Macaca fascicularis AIMP1, Aminoacyl tRNA synthetase complex interacting multifunctional protein 1

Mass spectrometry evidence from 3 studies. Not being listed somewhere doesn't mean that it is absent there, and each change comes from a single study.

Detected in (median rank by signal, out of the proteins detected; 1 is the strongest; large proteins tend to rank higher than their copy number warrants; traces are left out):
  spinal cord — rank 1100 of 5200 (1 study)
  cerebral cortex — rank 1400 of 5300 (1 study)
  liver — rank 1600 of 4300 (1 study)

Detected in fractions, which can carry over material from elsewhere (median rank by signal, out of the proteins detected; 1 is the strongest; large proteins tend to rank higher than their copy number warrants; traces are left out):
  cerebral cortex, synaptosomes — rank 1800 of 7900 (1 study)